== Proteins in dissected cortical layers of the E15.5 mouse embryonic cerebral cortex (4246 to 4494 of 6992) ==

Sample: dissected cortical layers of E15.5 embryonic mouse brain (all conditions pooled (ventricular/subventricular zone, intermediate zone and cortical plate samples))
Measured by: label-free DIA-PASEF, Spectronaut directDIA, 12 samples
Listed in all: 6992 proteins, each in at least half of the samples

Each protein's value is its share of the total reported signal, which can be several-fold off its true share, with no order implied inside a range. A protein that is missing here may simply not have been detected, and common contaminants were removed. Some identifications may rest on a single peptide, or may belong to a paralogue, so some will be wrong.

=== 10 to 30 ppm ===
A430005L14Rik
Aars2
Abat
Abhd11
Abl1
Alkbh6
Ank1
Ankrd46
Aplp1
Arhgap17
Arhgef10l
Arih2
Atl2
Atm
Atp6v0c
Aurkaip1
B9d1
Bach2
Bckdk
Brcc3
Brd2
Btg3
Cars2
Casd1
Cbx2
Cc2d1a
Ccnd2
Cdh11
Cdk19
Cdon
Cetn2
Cetn3
Chek1
Chkb
Clk3
Clmp
Cnot4
Cog4
Coq9
Cplx2
Cr1l
Csrp1
Ctsl
Cul7
Custos
Degs1
Dennd11
Dhodh
Dhrs13
Dph7
Dxo
Efnb3
Efr3b
Elp6
Enc1
Ep400
Etv6
Extl3
Fadd
Fam193b
Fam8a1
Fastkd2
Fbxl20
Fcho2
Fdx2
Fhl3
Flrt3
Fndc3a
Fntb
Fundc2
Fut11
Fv1
Gde1
Ggt7
Glmn
Glrb
Glrx
Gm49486
Golm1
Gramd1b
Grwd1
Hdac4
Hells
Hemk2
Hexa
Impdh1
Ints4
Isca1
Kdm5b
Kiaa0319l
Kiaa0513
Ksr1
Kti12
Lamb1
Lipe
Llph
Lmtk3
Lpar1
Lrrc58
Lyar
Madd
Man2c1
Map3k4
Map4k3
Mapda
Mapk9
Mapkapk2
Mdga1
Med12
Med14
Med4
Mfsd10
Mgst3
Mib2
Mlst8
Mospd2
Mrpl14
Mrps14
Mrps18a
Mrps21
Mrps6
Msantd2
Mtmr3
Mtnd5
Mtss1
Myl6b
Nbas
Ncoa1
Ncor2
Ndel1
Nfkbib
Nme7
Nol6
Nop14
Nop9
Nradd
Nsd2
Nudt9
Osbpl11
Osbpl1a
Ostf1
Otub2
Parl
Pcdha4/Pcdha9/Pcdha7
Pde4dip
Pdlim4
Pex1
Pggt1b
Pgs1
Phf8
Phldb1
Pik3c2b
Pik3ca
Pikfyve
Pip4k2c
Pkig
Plcxd3
Plekha7
Polr2k
Polr3h
Prkab1
Psd2
Psmc3ip
Psmg4
Ptrhd1
Purb
Pus1
Pxn
Q5EBG8 Uncharacterized protein C1orf50 homolog
Q8VE95 UPF0598 protein C8orf82 homolog
Q9CWU4 UPF0690 protein C1orf52 homolog
Rab24
Rabgef1
Rbm12b2
Rcbtb2
Recql
Rex1bd
Ripor1
Samd14
Sbf2
Scamp3
Sde2
Selenbp1
Selenon
Setd1a
Sfxn5
Shisa7
Slc25a23
Slc25a25
Slc25a36
Slc35b1
Slc7a6os
Smarcal1
Smdt1
Smg9
Smim8
Sp3
Srp19
St8sia2
Stag2
Stat1
Stau1
Stk3
Sumf2
Suox
Surf2
Syn3
Tapt1
Tars2
Tbc1d9b
Tbl1xr1
Tbl2
Tbpl1
Tcf20
Telo2
Timm21
Timmdc1
Tle5
Tmed1
Tmem19
Tmem41b
Tnks1bp1
Trappc12
Trappc13
Triap1
Trim24
Trmt6
Trmt61a
Trrap
Tsc22d2
Ttc19
Ttc3
Ttc9
Uqcc2
Usp46
Vezt
Vmp1
Vwa5a
Washc4
Wbp4
Wdr12
Wdr54
Wdr73
Wdr91
Zdhhc17
Zftraf1
Zmym4
Znf143
Zscan21